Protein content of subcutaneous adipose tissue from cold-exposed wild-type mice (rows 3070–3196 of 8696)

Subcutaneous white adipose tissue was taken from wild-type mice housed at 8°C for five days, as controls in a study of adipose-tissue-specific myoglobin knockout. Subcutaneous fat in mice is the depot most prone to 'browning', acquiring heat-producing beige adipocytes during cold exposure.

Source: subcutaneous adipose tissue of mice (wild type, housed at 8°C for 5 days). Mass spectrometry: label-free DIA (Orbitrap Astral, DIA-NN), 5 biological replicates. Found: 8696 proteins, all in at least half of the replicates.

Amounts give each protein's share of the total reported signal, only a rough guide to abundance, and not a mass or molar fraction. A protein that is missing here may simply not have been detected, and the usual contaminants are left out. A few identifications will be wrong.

{"Rank": 3070, "Gene name": "Aida", "Protein name": "Axin interactor, dorsalization-associated protein", "Amount (ppm)": 15}
{"Rank": 3071, "Gene name": "Mtmr9", "Protein name": "Myotubularin-related protein 9", "Amount (ppm)": 15}
{"Rank": 3072, "Gene name": "Prkag2", "Protein name": "5'-AMP-activated protein kinase subunit gamma-2", "Amount (ppm)": 15}
{"Rank": 3073, "Gene name": "Itgam", "Protein name": "Integrin alpha-M", "Amount (ppm)": 15}
{"Rank": 3074, "Gene name": "Ctss", "Protein name": "Cathepsin S", "Amount (ppm)": 15}
{"Rank": 3075, "Gene name": "Mtfr1l", "Protein name": "Mitochondrial fission regulator 1-like", "Amount (ppm)": 15}
{"Rank": 3076, "Gene name": "Rcc2", "Protein name": "Protein RCC2", "Amount (ppm)": 15}
{"Rank": 3077, "Gene name": "Abcb1a", "Protein name": "ATP-dependent translocase ABCB1", "Amount (ppm)": 15}
{"Rank": 3078, "Gene name": "Agk", "Protein name": "Acylglycerol kinase, mitochondrial", "Amount (ppm)": 15}
{"Rank": 3079, "Gene name": "Mfn1", "Protein name": "Mitofusin-1", "Amount (ppm)": 15}
{"Rank": 3080, "Gene name": "Abcf2", "Protein name": "ATP-binding cassette sub-family F member 2", "Amount (ppm)": 15}
{"Rank": 3081, "Gene name": "Inpp5k", "Protein name": "Inositol polyphosphate 5-phosphatase K", "Amount (ppm)": 15}
{"Rank": 3082, "Gene name": "Cnn2", "Protein name": "Calponin-2", "Amount (ppm)": 15}
{"Rank": 3083, "Gene name": "Ifngr1", "Protein name": "Interferon gamma receptor 1", "Amount (ppm)": 15}
{"Rank": 3084, "Gene name": "Prkca", "Protein name": "Protein kinase C alpha type", "Amount (ppm)": 15}
{"Rank": 3085, "Gene name": "Vcam1", "Protein name": "Vascular cell adhesion protein 1", "Amount (ppm)": 15}
{"Rank": 3086, "Gene name": "Rbmx", "Protein name": "RNA-binding motif protein, X chromosome", "Amount (ppm)": 15}
{"Rank": 3087, "Gene name": "Safb", "Protein name": "Scaffold attachment factor B1", "Amount (ppm)": 15}
{"Rank": 3088, "Gene name": "Ebf2", "Protein name": "Transcription factor COE2", "Amount (ppm)": 15}
{"Rank": 3089, "Gene name": "H2-Ab1", "Protein name": "H-2 class II histocompatibility antigen, A beta chain", "Amount (ppm)": 15}
{"Rank": 3090, "Gene name": "Tsc22d4", "Protein name": "TSC22 domain family protein 4", "Amount (ppm)": 15}
{"Rank": 3091, "Gene name": "Glyat", "Protein name": "Glycine N-acyltransferase", "Amount (ppm)": 15}
{"Rank": 3092, "Gene name": "Ccs", "Protein name": "Copper chaperone for superoxide dismutase", "Amount (ppm)": 15}
{"Rank": 3093, "Gene name": "Hdgfl3", "Protein name": "Hepatoma-derived growth factor-related protein 3", "Amount (ppm)": 15}
{"Rank": 3094, "Gene name": "Aldh16a1", "Protein name": "Aldehyde dehydrogenase family 16 member A1", "Amount (ppm)": 15}
{"Rank": 3095, "Gene name": "Arhgap18", "Protein name": "Rho GTPase-activating protein 18", "Amount (ppm)": 15}
{"Rank": 3096, "Gene name": "Rad50", "Protein name": "DNA repair protein RAD50", "Amount (ppm)": 15}
{"Rank": 3097, "Gene name": "Dock4", "Protein name": "Dedicator of cytokinesis protein 4", "Amount (ppm)": 15}
{"Rank": 3098, "Gene name": "Usp24", "Protein name": "Ubiquitin carboxyl-terminal hydrolase 24", "Amount (ppm)": 15}
{"Rank": 3099, "Gene name": "Gucy1a1", "Protein name": "Guanylate cyclase soluble subunit alpha-1", "Amount (ppm)": 15}
{"Rank": 3100, "Gene name": "Mb", "Protein name": "Myoglobin", "Amount (ppm)": 15}
{"Rank": 3101, "Gene name": "Fen1", "Protein name": "Flap endonuclease 1", "Amount (ppm)": 15}
{"Rank": 3102, "Gene name": "Bnip1", "Protein name": "Vesicle transport protein SEC20", "Amount (ppm)": 15}
{"Rank": 3103, "Gene name": "Cnpy4", "Protein name": "Protein canopy homolog 4", "Amount (ppm)": 15}
{"Rank": 3104, "Gene name": "Rab4b", "Protein name": "Ras-related protein Rab-4B", "Amount (ppm)": 15}
{"Rank": 3105, "Gene name": "Mospd2", "Protein name": "Motile sperm domain-containing protein 2", "Amount (ppm)": 15}
{"Rank": 3106, "Gene name": "Fndc3b", "Protein name": "Fibronectin type III domain-containing protein 3B", "Amount (ppm)": 15}
{"Rank": 3107, "Gene name": "Gan", "Protein name": "Gigaxonin", "Amount (ppm)": 15}
{"Rank": 3108, "Gene name": "Hcfc1", "Protein name": "Host cell factor 1", "Amount (ppm)": 15}
{"Rank": 3109, "Gene name": "Ythdc1", "Protein name": "YTH domain-containing protein 1", "Amount (ppm)": 15}
{"Rank": 3110, "Gene name": "Plcb1", "Protein name": "1-phosphatidylinositol 4,5-bisphosphate phosphodiesterase beta-1", "Amount (ppm)": 15}
{"Rank": 3111, "Gene name": "Il16", "Protein name": "Pro-interleukin-16", "Amount (ppm)": 15}
{"Rank": 3112, "Gene name": "Ppp1r21", "Protein name": "Protein phosphatase 1 regulatory subunit 21", "Amount (ppm)": 15}
{"Rank": 3113, "Gene name": "Tmem143", "Protein name": "Transmembrane protein 143", "Amount (ppm)": 15}
{"Rank": 3114, "Gene name": "Snrpe", "Protein name": "Small nuclear ribonucleoprotein E", "Amount (ppm)": 15}
{"Rank": 3115, "Gene name": "Fahd1", "Protein name": "Oxaloacetate tautomerase FAHD1, mitochondrial", "Amount (ppm)": 15}
{"Rank": 3116, "Gene name": "Abcb6", "Protein name": "ATP-binding cassette sub-family B member 6", "Amount (ppm)": 15}
{"Rank": 3117, "Gene name": "Vamp8", "Protein name": "Vesicle-associated membrane protein 8", "Amount (ppm)": 15}
{"Rank": 3118, "Gene name": "Mrps23", "Protein name": "Small ribosomal subunit protein mS23", "Amount (ppm)": 15}
{"Rank": 3119, "Gene name": "Clip2", "Protein name": "CAP-Gly domain-containing linker protein 2", "Amount (ppm)": 15}
{"Rank": 3120, "Gene name": "Trim14", "Protein name": "Tripartite motif-containing protein 14", "Amount (ppm)": 15}
{"Rank": 3121, "Gene name": "Stau2", "Protein name": "Double-stranded RNA-binding protein Staufen homolog 2", "Amount (ppm)": 15}
{"Rank": 3122, "Gene name": "Mmaa", "Protein name": "Methylmalonic aciduria type A homolog, mitochondrial", "Amount (ppm)": 15}
{"Rank": 3123, "Gene name": "Fkbp10", "Protein name": "Peptidyl-prolyl cis-trans isomerase FKBP10", "Amount (ppm)": 15}
{"Rank": 3124, "Gene name": "Tpm4", "Protein name": "Tropomyosin alpha-4 chain", "Amount (ppm)": 15}
{"Rank": 3125, "Gene name": "Igsf8", "Protein name": "Immunoglobulin superfamily member 8", "Amount (ppm)": 15}
{"Rank": 3126, "Gene name": "Ppih", "Protein name": "Peptidyl-prolyl cis-trans isomerase H", "Amount (ppm)": 15}
{"Rank": 3127, "Gene name": "Mrpl38", "Protein name": "Large ribosomal subunit protein mL38", "Amount (ppm)": 15}
{"Rank": 3128, "Gene name": "Adap2", "Protein name": "Arf-GAP with dual PH domain-containing protein 2", "Amount (ppm)": 15}
{"Rank": 3129, "Gene name": "Engase", "Protein name": "Cytosolic endo-beta-N-acetylglucosaminidase", "Amount (ppm)": 15}
{"Rank": 3130, "Gene name": "Eipr1", "Protein name": "EARP and GARP complex-interacting protein 1", "Amount (ppm)": 15}
{"Rank": 3131, "Gene name": "Bnip3", "Protein name": "BCL2/adenovirus E1B 19 kDa protein-interacting protein 3", "Amount (ppm)": 15}
{"Rank": 3132, "Gene name": "Rars2", "Protein name": "Probable arginine--tRNA ligase, mitochondrial", "Amount (ppm)": 15}
{"Rank": 3133, "Gene name": "Ndufv3", "Protein name": "NADH dehydrogenase [ubiquinone] flavoprotein 3, mitochondrial", "Amount (ppm)": 15}
{"Rank": 3134, "Gene name": "Arhgef7", "Protein name": "Rho guanine nucleotide exchange factor 7", "Amount (ppm)": 15}
{"Rank": 3135, "Gene name": "Gbf1", "Protein name": "Golgi-specific brefeldin A-resistance guanine nucleotide exchange factor 1", "Amount (ppm)": 15}
{"Rank": 3136, "Gene name": "Mrps2", "Protein name": "Small ribosomal subunit protein uS2m", "Amount (ppm)": 15}
{"Rank": 3137, "Gene name": "Wipi2", "Protein name": "WD repeat domain phosphoinositide-interacting protein 2", "Amount (ppm)": 15}
{"Rank": 3138, "Gene name": "Ogt", "Protein name": "UDP-N-acetylglucosamine--peptide N-acetylglucosaminyltransferase 110 kDa subunit", "Amount (ppm)": 15}
{"Rank": 3139, "Gene name": "Fam91a1", "Protein name": "Protein FAM91A1", "Amount (ppm)": 15}
{"Rank": 3140, "Gene name": "Bag5", "Protein name": "BAG family molecular chaperone regulator 5", "Amount (ppm)": 15}
{"Rank": 3141, "Gene name": "Adh7", "Protein name": "All-trans-retinol dehydrogenase [NAD(+)] ADH7", "Amount (ppm)": 15}
{"Rank": 3142, "Gene name": "Cyp4f14", "Protein name": "Leukotriene-B4 omega-hydroxylase 3", "Amount (ppm)": 15}
{"Rank": 3143, "Gene name": "Actr10", "Protein name": "Actin-related protein 10", "Amount (ppm)": 15}
{"Rank": 3144, "Gene name": "Atp6v0c", "Protein name": "V-type proton ATPase 16 kDa proteolipid subunit c", "Amount (ppm)": 15}
{"Rank": 3145, "Gene name": "Babam2", "Protein name": "BRISC and BRCA1-A complex member 2", "Amount (ppm)": 15}
{"Rank": 3146, "Gene name": "Ctbs", "Protein name": "Di-N-acetylchitobiase", "Amount (ppm)": 15}
{"Rank": 3147, "Gene name": "Dennd4c", "Protein name": "DENN domain-containing protein 4C", "Amount (ppm)": 15}
{"Rank": 3148, "Gene name": "Dnajc7", "Protein name": "DnaJ homolog subfamily C member 7", "Amount (ppm)": 15}
{"Rank": 3149, "Gene name": "Pikfyve", "Protein name": "1-phosphatidylinositol 3-phosphate 5-kinase", "Amount (ppm)": 14}
{"Rank": 3150, "Gene name": "Ptgs1", "Protein name": "Prostaglandin G/H synthase 1", "Amount (ppm)": 14}
{"Rank": 3151, "Gene name": "Mia2", "Protein name": "Melanoma inhibitory activity protein 2", "Amount (ppm)": 14}
{"Rank": 3152, "Gene name": "Pnkp", "Protein name": "Bifunctional polynucleotide phosphatase/kinase", "Amount (ppm)": 14}
{"Rank": 3153, "Gene name": "Pts", "Protein name": "6-pyruvoyl tetrahydrobiopterin synthase", "Amount (ppm)": 14}
{"Rank": 3154, "Gene name": "Tmem9b", "Protein name": "Transmembrane protein 9B", "Amount (ppm)": 14}
{"Rank": 3155, "Gene name": "Aprt", "Protein name": "Adenine phosphoribosyltransferase", "Amount (ppm)": 14}
{"Rank": 3156, "Gene name": "Lzic", "Protein name": "Protein LZIC", "Amount (ppm)": 14}
{"Rank": 3157, "Gene name": "Iba57", "Protein name": "Iron-sulfur cluster assembly factor IBA57, mitochondrial", "Amount (ppm)": 14}
{"Rank": 3158, "Gene name": "Mapkapk2", "Protein name": "MAP kinase-activated protein kinase 2", "Amount (ppm)": 14}
{"Rank": 3159, "Gene name": "Src", "Protein name": "Proto-oncogene tyrosine-protein kinase Src", "Amount (ppm)": 14}
{"Rank": 3160, "Gene name": "Htt", "Protein name": "Huntingtin", "Amount (ppm)": 14}
{"Rank": 3161, "Gene name": "Txndc12", "Protein name": "Thioredoxin domain-containing protein 12", "Amount (ppm)": 14}
{"Rank": 3162, "Gene name": "Fig4", "Protein name": "Polyphosphoinositide phosphatase", "Amount (ppm)": 14}
{"Rank": 3163, "Gene name": "Dhodh", "Protein name": "Dihydroorotate dehydrogenase (quinone), mitochondrial", "Amount (ppm)": 14}
{"Rank": 3164, "Gene name": "B4gat1", "Protein name": "Beta-1,4-glucuronyltransferase 1", "Amount (ppm)": 14}
{"Rank": 3165, "Gene name": "Vps16", "Protein name": "Vacuolar protein sorting-associated protein 16 homolog", "Amount (ppm)": 14}
{"Rank": 3166, "Gene name": "Casp6", "Protein name": "Caspase-6", "Amount (ppm)": 14}
{"Rank": 3167, "Gene name": "Adgrf5", "Protein name": "Adhesion G protein-coupled receptor F5", "Amount (ppm)": 14}
{"Rank": 3168, "Gene name": "Timm21", "Protein name": "Mitochondrial import inner membrane translocase subunit Tim21", "Amount (ppm)": 14}
{"Rank": 3169, "Gene name": "Prps2", "Protein name": "Ribose-phosphate pyrophosphokinase 2", "Amount (ppm)": 14}
{"Rank": 3170, "Gene name": "Arhgap5", "Protein name": "Rho GTPase-activating protein 5", "Amount (ppm)": 14}
{"Rank": 3171, "Gene name": "Nop56", "Protein name": "Nucleolar protein 56", "Amount (ppm)": 14}
{"Rank": 3172, "Gene name": "Wdr77", "Protein name": "Methylosome protein WDR77", "Amount (ppm)": 14}
{"Rank": 3173, "Gene name": "Exoc6", "Protein name": "Exocyst complex component 6", "Amount (ppm)": 14}
{"Rank": 3174, "Gene name": "Adprs", "Protein name": "ADP-ribosylhydrolase ARH3", "Amount (ppm)": 14}
{"Rank": 3175, "Gene name": "Stx6", "Protein name": "Syntaxin-6", "Amount (ppm)": 14}
{"Rank": 3176, "Gene name": "Abcd1", "Protein name": "ATP-binding cassette sub-family D member 1", "Amount (ppm)": 14}
{"Rank": 3177, "Gene name": "Pik3r4", "Protein name": "Phosphoinositide 3-kinase regulatory subunit 4", "Amount (ppm)": 14}
{"Rank": 3178, "Gene name": "Klc2", "Protein name": "Kinesin light chain 2", "Amount (ppm)": 14}
{"Rank": 3179, "Gene name": "Afg1l", "Protein name": "AFG1-like ATPase", "Amount (ppm)": 14}
{"Rank": 3180, "Gene name": "Kbtbd11", "Protein name": "Kelch repeat and BTB domain-containing protein 11", "Amount (ppm)": 14}
{"Rank": 3181, "Gene name": "Cept1", "Protein name": "Choline/ethanolaminephosphotransferase 1", "Amount (ppm)": 14}
{"Rank": 3182, "Gene name": "Sparcl1", "Protein name": "SPARC-like protein 1", "Amount (ppm)": 14}
{"Rank": 3183, "Gene name": "Rad23a", "Protein name": "UV excision repair protein RAD23 homolog A", "Amount (ppm)": 14}
{"Rank": 3184, "Gene name": "Pdcd2", "Protein name": "Programmed cell death protein 2", "Amount (ppm)": 14}
{"Rank": 3185, "Gene name": "Myef2", "Protein name": "Myelin expression factor 2", "Amount (ppm)": 14}
{"Rank": 3186, "Gene name": "Stk3", "Protein name": "Serine/threonine-protein kinase 3", "Amount (ppm)": 14}
{"Rank": 3187, "Gene name": "Aaas", "Protein name": "Aladin", "Amount (ppm)": 14}
{"Rank": 3188, "Gene name": "Timm13", "Protein name": "Mitochondrial import inner membrane translocase subunit Tim13", "Amount (ppm)": 14}
{"Rank": 3189, "Gene name": "Mrps16", "Protein name": "Small ribosomal subunit protein bS16m", "Amount (ppm)": 14}
{"Rank": 3190, "Gene name": "Rabif", "Protein name": "Guanine nucleotide exchange factor MSS4", "Amount (ppm)": 14}
{"Rank": 3191, "Gene name": "Mrps22", "Protein name": "Small ribosomal subunit protein mS22", "Amount (ppm)": 14}
{"Rank": 3192, "Gene name": "Mark3", "Protein name": "MAP/microtubule affinity-regulating kinase 3", "Amount (ppm)": 14}
{"Rank": 3193, "Gene name": "Cd82", "Protein name": "CD82 antigen", "Amount (ppm)": 14}
{"Rank": 3194, "Gene name": "Rela", "Protein name": "Transcription factor p65", "Amount (ppm)": 14}
{"Rank": 3195, "Gene name": "Eefsec", "Protein name": "Selenocysteine-specific elongation factor", "Amount (ppm)": 14}
{"Rank": 3196, "Gene name": "C1qb", "Protein name": "Complement C1q subcomponent subunit B", "Amount (ppm)": 14}